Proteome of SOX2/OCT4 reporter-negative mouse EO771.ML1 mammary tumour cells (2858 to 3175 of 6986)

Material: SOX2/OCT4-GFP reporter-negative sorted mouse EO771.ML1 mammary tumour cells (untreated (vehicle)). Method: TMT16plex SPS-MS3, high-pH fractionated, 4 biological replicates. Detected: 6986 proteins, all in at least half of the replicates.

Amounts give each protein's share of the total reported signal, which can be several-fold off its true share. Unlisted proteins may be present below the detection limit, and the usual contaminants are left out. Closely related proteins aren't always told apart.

* Tnrc6a (Trinucleotide repeat-containing gene 6A protein): 97 ppm
* Fcsk (L-fucose kinase): 97 ppm
* Pelp1 (Proline, glutamic acid and leucine rich protein 1): 97 ppm
* Foxk2 (Forkhead box protein K2): 97 ppm
* Sh3glb1 (Endophilin-B1): 97 ppm
* Vps18 (Pep3_Vps18 domain-containing protein): 97 ppm
* Phactr4 (Phosphatase and actin regulator 4): 97 ppm
* Cnbp (Cellular nucleic acid binding protein, isoform CRA_a): 97 ppm
* Wwtr1 (WW domain-containing transcription regulator protein 1): 97 ppm
* Dbi (Diazepam binding inhibitor): 97 ppm
* Traf2 (TNF receptor-associated factor 2): 97 ppm
* Brms1l (Breast cancer metastasis-suppressor 1-like protein): 97 ppm
* Dnajb12 (DnaJ homolog subfamily B member 12): 97 ppm
* Brox (BRO1 domain-containing protein BROX): 97 ppm
* Orc1 (Origin recognition complex subunit 1): 97 ppm
* Med1 (Mediator of RNA polymerase II transcription subunit 1): 97 ppm
* Yap1 (Transcriptional coactivator YAP1): 97 ppm
* Ftl1 (Ferritin light chain 1): 97 ppm
* Sema3a (Semaphorin-3A): 97 ppm
* Rabgef1 (Rab5 GDP/GTP exchange factor): 97 ppm
* Ahsa2 (Activator of 90 kDa heat shock protein ATPase homolog 2): 97 ppm
* Pon2 (Serum paraoxonase/arylesterase 2): 97 ppm
* Chek1 (Serine/threonine-protein kinase Chk1): 97 ppm
* Tsg101 (Tumor susceptibility gene 101 protein): 96 ppm
* Rela (Transcription factor p65): 96 ppm
* Cd151 (CD151 antigen): 96 ppm
* Ano6 (Anoctamin-6): 96 ppm
* Abhd16a (Phosphatidylserine lipase ABHD16A): 96 ppm
* Pin1 (Peptidyl-prolyl cis-trans isomerase): 96 ppm
* Anks1a (Ankyrin repeat and SAM domain-containing protein 1A): 96 ppm
* Nap1l4 (Nap1l4 protein): 96 ppm
* Dpf2 (Zinc finger protein ubi-d4): 96 ppm
* Lpin2 (Phosphatidate phosphatase LPIN2): 96 ppm
* Tars3 (Threonine--tRNA ligase 2, cytoplasmic): 96 ppm
* Aldh16a1 (Aldehyde dehydrogenase family 16 member A1): 96 ppm
* Nqo1 (NAD(P)H dehydrogenase, quinone 1): 96 ppm
* Banp (Protein BANP): 96 ppm
* Pdlim7 (PDZ and LIM domain protein 7): 96 ppm
* Hdac4 (Histone deacetylase 4): 96 ppm
* Gorab (RAB6-interacting golgin): 96 ppm
* Lrsam1 (E3 ubiquitin-protein ligase LRSAM1): 96 ppm
* Wwp2 (E3 ubiquitin-protein ligase): 96 ppm
* Mpp7 (MAGUK p55 subfamily member 7): 96 ppm
* Col5a1 (Collagen, type V, alpha 1): 95 ppm
* Coasy (Bifunctional coenzyme A synthase): 95 ppm
* Lrrc41 (Leucine-rich repeat-containing protein 41): 95 ppm
* Dnajc17 (DnaJ homolog subfamily C member 17): 95 ppm
* L2hgdh (L-2-hydroxyglutarate dehydrogenase, mitochondrial): 95 ppm
* Ralgapa1 (Ral GTPase-activating protein subunit alpha-1): 95 ppm
* Rbm12b2 (C430048L16Rik protein): 95 ppm
* Echdc1 (Ethylmalonyl-CoA decarboxylase): 95 ppm
* Mob1b (MOB kinase activator 1B): 95 ppm
* Phf11 (PHD finger protein 11): 95 ppm
* Denr (Density-regulated protein): 95 ppm
* Sec14l1 (SEC14-like protein 1): 95 ppm
* Ap4e1 (AP-4 complex subunit epsilon-1): 95 ppm
* Mta3 (Metastasis-associated protein MTA3): 95 ppm
* Ddx56 (Probable ATP-dependent RNA helicase DDX56): 94 ppm
* Arpc3 (Actin-related protein 2/3 complex subunit 3): 94 ppm
* Zhx2 (Uncharacterized protein): 94 ppm
* Rpusd2 (Pseudouridylate synthase RPUSD2): 94 ppm
* Ndufs8 (Uncharacterized protein): 94 ppm
* C4b (Complement component 4B (Childo blood group)): 94 ppm
* Ssr4 (Uncharacterized protein): 94 ppm
* Polr2g (DNA-directed RNA polymerase II subunit RPB7): 94 ppm
* Hn1l (Hematological and neurological expressed 1-like protein): 94 ppm
* Dph1 (2-(3-amino-3-carboxypropyl)histidine synthase subunit 1): 94 ppm
* Exosc3 (KH_dom_type_1 domain-containing protein): 94 ppm
* Rab11a (RAB11a, member RAS oncogene family): 94 ppm
* Npepl1 (Probable aminopeptidase NPEPL1): 94 ppm
* Dock5 (Dedicator of cytokinesis protein 5): 94 ppm
* Mfap1b (Microfibrillar-associated protein 1B): 94 ppm
* Zfyve16 (Zinc finger FYVE domain-containing protein 16): 94 ppm
* Smarcal1 (SWI/SNF-related matrix-associated actin-dependent regulator of chromatin subfamily A-like protein 1): 94 ppm
* Anapc2 (MKIAA1406 protein): 94 ppm
* Gnptab (N-acetylglucosamine-1-phosphotransferase subunits alpha/beta): 94 ppm
* Gnl3l (Guanine nucleotide-binding protein-like 3-like protein): 94 ppm
* Exosc2 (Exosome complex component RRP4): 94 ppm
* Rcor1 (REST corepressor 1): 94 ppm
* Gmip (GEM-interacting protein): 94 ppm
* N4bp1 (NEDD4-binding protein 1): 93 ppm
* Ppp2r5a (Serine/threonine-protein phosphatase 2A 56 kDa regulatory subunit alpha isoform): 93 ppm
* Stx18 (Syntaxin-18): 93 ppm
* Hspa12b (Heat shock 70 kDa protein 12B): 93 ppm
* Ubn2 (Ubinuclein-2): 93 ppm
* Nfx1 (Transcriptional repressor NF-X1): 93 ppm
* Rhou (Rho-related GTP-binding protein RhoU): 93 ppm
* Strn4 (Striatin-4): 93 ppm
* Acat2 (Acetyl-CoA acetyltransferase, cytosolic): 93 ppm
* Prmt3 (Protein arginine N-methyltransferase 3): 93 ppm
* Cpne2 (Copine-2): 93 ppm
* Tp53bp2 (Apoptosis-stimulating of p53 protein 2): 93 ppm
* Tbce (Tubulin-specific chaperone E): 93 ppm
* Dnajc19 (Mitochondrial import inner membrane translocase subunit TIM14): 93 ppm
* Sumo2 (Small ubiquitin-related modifier 2): 93 ppm
* Nbn (Nibrin): 93 ppm
* Egln1 (Egl nine homolog 1): 93 ppm
* Tle3 (Transducin-like enhancer protein 3): 93 ppm
* Zbtb11 (Zinc finger and BTB domain-containing protein 11): 93 ppm
* Fhip2a (FHF complex subunit HOOK interacting protein 2A): 93 ppm
* Pomp (Proteasome maturation protein): 93 ppm
* Numb (Protein numb homolog): 92 ppm
* Kank2 (KN motif and ankyrin repeat domain-containing protein 2): 92 ppm
* Ndufaf1 (Complex I intermediate-associated protein 30, mitochondrial): 92 ppm
* Bccip (BRCA2 and CDKN1A-interacting protein): 92 ppm
* Stmn1 (Stathmin): 92 ppm
* Tor3a (Torsin-3A): 92 ppm
* Hdac2 (Histone deacetylase 2): 92 ppm
* Syn1 (Synapsin-1): 92 ppm
* S100a13 (S100 calcium binding protein A13): 92 ppm
* Ndufs4 (NADH dehydrogenase [ubiquinone] iron-sulfur protein 4, mitochondrial): 92 ppm
* Zfhx3 (Zinc finger homeobox protein 3): 92 ppm
* Ctu2 (Cytoplasmic tRNA 2-thiolation protein 2): 92 ppm
* Lcor (Ligand-dependent corepressor): 92 ppm
* Mif (Macrophage migration inhibitory factor): 92 ppm
* Tom1l2 (TOM1-like protein 2): 92 ppm
* Emd (Emerin): 92 ppm
* Thyn1 (Thymocyte nuclear protein 1): 92 ppm
* Ccdc9 (Coiled-coil domain-containing protein 9): 92 ppm
* BC031181 (UPF0729 protein C18orf32 homolog): 92 ppm
* Hprt1 (Hypoxanthine-guanine phosphoribosyltransferase): 92 ppm
* Rab12 (Ras-related protein Rab-12): 92 ppm
* Eif2b2 (Translation initiation factor eIF2B subunit beta): 92 ppm
* Spryd4 (SPRY domain-containing protein 4): 92 ppm
* Pgam5 (Pgam5 protein): 92 ppm
* Pdcd5 (Programmed cell death protein 5): 92 ppm
* Arhgap6 (Rho GTPase-activating protein 6): 92 ppm
* Ada (Adenosine deaminase): 92 ppm
* Osbpl3 (Oxysterol-binding protein): 92 ppm
* Plekha2 (Pleckstrin homology domain-containing family A member 2): 91 ppm
* Mllt10 (MKIAA4140 protein): 91 ppm
* Prpf39 (Pre-mRNA-processing factor 39): 91 ppm
* Hccs (Cytochrome c heme lyase): 91 ppm
* Rab9a (Ras-related protein Rab-9A): 91 ppm
* Qtrt2 (Queuine tRNA-ribosyltransferase accessory subunit 2): 91 ppm
* Timm13 (Mitochondrial import inner membrane translocase subunit Tim13): 91 ppm
* Golph3 (Golgi phosphoprotein 3): 91 ppm
* Atg16l1 (Autophagy-related protein 16-1): 91 ppm
* Exoc6b (Exocyst complex component 6B): 91 ppm
* Mpi (Mannose-6-phosphate isomerase): 91 ppm
* Rp9 (Retinitis pigmentosa 9 (Human)): 91 ppm
* Rbm14-rbm4 (Predicted gene 21992): 91 ppm
* Bub3 (Mitotic checkpoint protein BUB3): 91 ppm
* Eif1ad (Probable RNA-binding protein EIF1AD): 91 ppm
* Itpr1 (Inositol 1,4,5-trisphosphate-gated calcium channel ITPR1): 91 ppm
* Glo1 (Lactoylglutathione lyase): 91 ppm
* Nars2 (AA_TRNA_LIGASE_II domain-containing protein): 91 ppm
* Ubfd1 (Ubiquitin domain-containing protein UBFD1): 91 ppm
* Zmiz1 (Zinc finger MIZ domain-containing protein 1): 91 ppm
* Dvl2 (Segment polarity protein dishevelled homolog DVL-2): 91 ppm
* Gnb1 (Beta1 subnuit of GTP-binding protein): 91 ppm
* Hs1bp3 (HCLS1-binding protein 3): 91 ppm
* Atp6v1f (V-type proton ATPase subunit F): 91 ppm
* Clptm1 (Putative lipid scramblase CLPTM1): 91 ppm
* Frmd6 (FERM domain-containing protein 6): 91 ppm
* Znf207 (BUB3-interacting and GLEBS motif-containing protein ZNF207): 91 ppm
* Rnaseh2a (Ribonuclease H2 subunit A): 91 ppm
* Cpox (Oxygen-dependent coproporphyrinogen-III oxidase, mitochondrial): 90 ppm
* Tdp1 (Tdp1 protein): 90 ppm
* Rbms2 (Scr3): 90 ppm
* Ndufa2 (NADH dehydrogenase [ubiquinone] 1 alpha subcomplex subunit 2): 90 ppm
* Ak1 (Adenylate kinase isoenzyme 1): 90 ppm
* Daxx (Daxx domain-containing protein): 90 ppm
* Diap2 (MDia3 isoform): 90 ppm
* Eif1 (Eukaryotic translation initiation factor 1): 90 ppm
* Fam118a (Protein FAM118A): 90 ppm
* Mrpl45 (Large ribosomal subunit protein mL45): 90 ppm
* Ppig (Peptidyl-prolyl isomerase G (Cyclophilin G)): 90 ppm
* Ptrh2 (Peptidyl-tRNA hydrolase 2, mitochondrial): 90 ppm
* Arnt (Aryl hydrocarbon receptor nuclear translocator): 90 ppm
* Mier1 (Mesoderm induction early response protein 1): 90 ppm
* Bap1 (Ubiquitin carboxyl-terminal hydrolase BAP1): 90 ppm
* Ankzf1 (tRNA endonuclease ANKZF1): 90 ppm
* Dars2 (Aspartate--tRNA ligase, mitochondrial): 90 ppm
* Katnb1 (Katanin p80 WD40 repeat-containing subunit B1): 90 ppm
* Mrpl13 (Mrpl13 protein): 90 ppm
* Gtf3c2 (General transcription factor 3C polypeptide 2): 90 ppm
* Cbfb (Core-binding factor subunit beta): 90 ppm
* Nrbp1 (Protein kinase domain-containing protein): 90 ppm
* Snu13 (NHP2-like protein 1): 90 ppm
* Optn (Optineurin): 90 ppm
* Dennd10 (DENN domain-containing protein 10): 90 ppm
* 2310022A10Rik (Uncharacterized protein C19orf47 homolog): 90 ppm
* Rcor2 (REST corepressor 2): 90 ppm
* Hp1bp3 (Heterochromatin protein 1-binding protein 3): 90 ppm
* Atg3 (Ubiquitin-like-conjugating enzyme ATG3): 90 ppm
* Ckap2l (Cytoskeleton-associated protein 2-like): 89 ppm
* Tapbp (Tapasin): 89 ppm
* Taf6 (Transcription initiation factor TFIID subunit 6): 89 ppm
* Qrich1 (Glutamine-rich protein 1): 89 ppm
* Lclat1 (Lclat1 protein): 89 ppm
* Dut (Deoxyuridine 5'-triphosphate nucleotidohydrolase): 89 ppm
* Wrnip1 (ATPase WRNIP1): 89 ppm
* Dnaja3 (DnaJ homolog subfamily A member 3, mitochondrial): 89 ppm
* Wdr77 (Methylosome protein WDR77): 89 ppm
* Rrs1 (Ribosome biogenesis regulatory protein): 89 ppm
* Polr3e (Uncharacterized protein): 89 ppm
* Dnajc21 (DnaJ homolog subfamily C member 21): 89 ppm
* Col18a1 (Collagen alpha-1(XVIII) chain): 89 ppm
* B2m (Beta-2-microglobulin): 89 ppm
* Rpia (Ribose-5-phosphate isomerase): 89 ppm
* Nptn (Neuroplastin): 89 ppm
* Fabp4 (Fatty acid-binding protein, adipocyte): 89 ppm
* Ttc33 (Tetratricopeptide repeat protein 33): 89 ppm
* Ubr3 (E3 ubiquitin-protein ligase UBR3): 89 ppm
* Pdrg1 (p53 and DNA damage regulated 1, isoform CRA_d): 89 ppm
* Pfdn6 (Prefoldin subunit 6): 89 ppm
* Spryd7 (SPRY domain-containing protein 7): 89 ppm
* Fam91a1 (Protein FAM91A1): 89 ppm
* Hexb (Beta-hexosaminidase subunit beta): 88 ppm
* Tm9sf4 (Transmembrane 9 superfamily member 4): 88 ppm
* Isg20l2 (Interferon-stimulated 20 kDa exonuclease-like 2): 88 ppm
* Prdm2 (PR domain-containing 2, with ZNF domain): 88 ppm
* Gpc1 (Glypican-1): 88 ppm
* Pter (Phosphotriesterase-related protein): 88 ppm
* Chchd2 (Coiled-coil-helix-coiled-coil-helix domain-containing protein 2): 88 ppm
* Smg5 (Nonsense-mediated mRNA decay factor SMG5): 88 ppm
* Acp6 (Lysophosphatidic acid phosphatase type 6): 88 ppm
* Rb1cc1 (RB1-inducible coiled-coil protein 1): 88 ppm
* Wls (Protein wntless homolog): 88 ppm
* Trmt112 (Multifunctional methyltransferase subunit TRM112-like protein): 88 ppm
* Gpat4 (Glycerol-3-phosphate acyltransferase 4): 88 ppm
* Mrpl39 (Large ribosomal subunit protein mL39): 88 ppm
* Aim2 (Interferon-inducible protein AIM2): 88 ppm
* Eny2 (Transcription and mRNA export factor ENY2): 88 ppm
* Prpsap2 (Prpsap2 protein): 88 ppm
* Scd2 (Stearoyl-CoA desaturase 2): 88 ppm
* Purb (Transcriptional regulator protein Pur-beta): 88 ppm
* Ptgr2 (Prostaglandin reductase 2): 88 ppm
* Map2k4 (Protein kinase domain-containing protein): 88 ppm
* Sh3bp2 (SH3 domain-binding protein 2): 87 ppm
* Pycr3 (Pyrroline-5-carboxylate reductase 3): 87 ppm
* Slc7a6os (Probable RNA polymerase II nuclear localization protein SLC7A6OS): 87 ppm
* Brd8 (Bromodomain-containing protein 8): 87 ppm
* Pou2f1 (POU domain protein): 87 ppm
* Cyb5b (Cytochrome b5 heme-binding domain-containing protein): 87 ppm
* Rere (Arginine-glutamic acid dipeptide repeats protein): 87 ppm
* Pwp1 (Periodic tryptophan protein 1 homolog): 87 ppm
* Tomm22 (Mitochondrial import receptor subunit TOM22 homolog): 87 ppm
* Fam98a (Protein FAM98A): 87 ppm
* Col4a1 (Collagen alpha-1(IV) chain): 87 ppm
* Vps28 (Vacuolar protein sorting-associated protein 28 homolog): 87 ppm
* Adat1 (tRNA-specific adenosine deaminase 1): 87 ppm
* Sars2 (Serine--tRNA ligase, mitochondrial): 87 ppm
* Hdac3 (Histone deacetylase 3): 87 ppm
* Bles03 (UPF0696 protein C11orf68 homolog): 87 ppm
* Sestd1 (SEC14 domain and spectrin repeat-containing protein 1): 87 ppm
* Dnajc1 (DnaJ homolog subfamily C member 1): 87 ppm
* Spag5 (Sperm-associated antigen 5): 87 ppm
* Lipt1 (BPL/LPL catalytic domain-containing protein): 87 ppm
* Dhx16 (DEAH (Asp-Glu-Ala-His) box polypeptide 16): 87 ppm
* Gmeb2 (Glucocorticoid modulatory element-binding protein 2): 87 ppm
* Carnmt1 (Carnosine N-methyltransferase): 87 ppm
* Tst (Thiosulfate sulfurtransferase): 87 ppm
* Rad23a (UV excision repair protein RAD23 homolog A): 86 ppm
* Cnot4 (CCR4-NOT transcription complex subunit 4): 86 ppm
* Gabarapl2 (Gamma-aminobutyric acid receptor-associated protein-like 2): 86 ppm
* Nucks1 (Nuclear ubiquitous casein and cyclin-dependent kinase substrate 1): 86 ppm
* Rap1gap (Rap1 GTPase-activating protein 1): 86 ppm
* Ptprs (Receptor-type tyrosine-protein phosphatase S): 86 ppm
* Otulin (Ubiquitin thioesterase otulin): 86 ppm
* Zmat2 (Zinc finger matrin-type protein 2): 86 ppm
* Col6a1 (Collagen alpha-1(VI) chain): 86 ppm
* Eml2 (Echinoderm microtubule-associated protein-like 2): 86 ppm
* Rbbp7 (WD_REPEATS_REGION domain-containing protein): 86 ppm
* Srp19 (Signal recognition particle 19 kDa protein): 86 ppm
* Slc7a6 (Y+L amino acid transporter 2): 86 ppm
* Stk38 (Serine/threonine-protein kinase 38): 86 ppm
* Gnb4 (Guanine nucleotide-binding protein subunit beta-4): 86 ppm
* Dynlrb1 (Dynein light chain roadblock): 86 ppm
* Ppm1a (Protein phosphatase 1A): 86 ppm
* Upp1 (Uridine phosphorylase 1): 86 ppm
* Ndufs6 (NADH dehydrogenase [ubiquinone] iron-sulfur protein 6, mitochondrial): 86 ppm
* Camk1d (Calcium/calmodulin-dependent protein kinase type 1D): 86 ppm
* Ccnb1 (Cyclin N-terminal domain-containing protein): 86 ppm
* Txlng (Gamma-taxilin): 86 ppm
* Mapkapk2 (MK2 long isoform): 86 ppm
* Rhob (Rho-related GTP-binding protein RhoB): 86 ppm
* Mios (GATOR2 complex protein MIOS): 86 ppm
* Mrps10 (Small ribosomal subunit protein uS10m): 86 ppm
* Srcap (Snf2-related CREBBP activator protein): 86 ppm
* Tmed5 (Transmembrane emp24 domain-containing protein 5): 86 ppm
* Trim30a (Tripartite motif-containing protein 30A): 85 ppm
* Gpkow (G-patch domain and KOW motifs-containing protein): 85 ppm
* Cdc123 (Translation initiation factor eIF2 assembly protein): 85 ppm
* Kif3b (Kinesin-like protein): 85 ppm
* Slc38a1 (Sodium-coupled neutral amino acid symporter 1): 85 ppm
* Taf5l (WD_REPEATS_REGION domain-containing protein): 85 ppm
* Dcun1d5 (DCN1-like protein 5): 85 ppm
* Atp11c (Phospholipid-transporting ATPase): 85 ppm
* Mgat1 (Mannoside acetylglucosaminyltransferase 1, isoform CRA_a): 85 ppm
* Nup43 (Nucleoporin Nup43): 85 ppm
* Edf1 (Endothelial differentiation-related factor 1): 85 ppm
* Cdyl2 (Chromo domain-containing protein): 85 ppm
* H2az2 (Histone H2A.V): 85 ppm
* Cdkal1 (Threonylcarbamoyladenosine tRNA methylthiotransferase): 85 ppm
* Lamtor1 (Ragulator complex protein LAMTOR1): 85 ppm
* Dscc1 (DNA replication and sister chromatid cohesion 1): 85 ppm
* Atg5 (Autophagy protein 5): 85 ppm
* Rpf1 (Ribosome production factor 1): 85 ppm
* Snrnp40 (U5 small nuclear ribonucleoprotein 40 kDa protein): 85 ppm
* Wdr7 (WD repeat-containing protein 7): 85 ppm
* Fkbp8 (Peptidyl-prolyl cis-trans isomerase FKBP8): 85 ppm
* Aspscr1 (Tether containing UBX domain for GLUT4): 85 ppm
* Psmd9 (26S proteasome non-ATPase regulatory subunit 9): 85 ppm
* Slc6a6 (Sodium- and chloride-dependent taurine transporter): 85 ppm
* Rpf2 (MCG1407, isoform CRA_a): 85 ppm
* Nudt5 (ADP-sugar pyrophosphatase): 85 ppm
* Gsk3b (Glycogen synthase kinase-3 beta): 85 ppm
* Custos (Protein CUSTOS): 85 ppm
* Itga7 (Integrin alpha-7): 85 ppm
* Tbc1d8b (Tbc1d8b protein): 85 ppm
* Rai1 (Retinoic acid-induced protein 1): 85 ppm
* Mindy3 (Ubiquitin carboxyl-terminal hydrolase MINDY-3): 85 ppm
* Cyth2 (Cytohesin-2): 85 ppm
* Oxsr1 (MKIAA1101 protein): 85 ppm
* Mapk9 (Mitogen-activated protein kinase): 85 ppm
* Kti12 (Protein KTI12 homolog): 85 ppm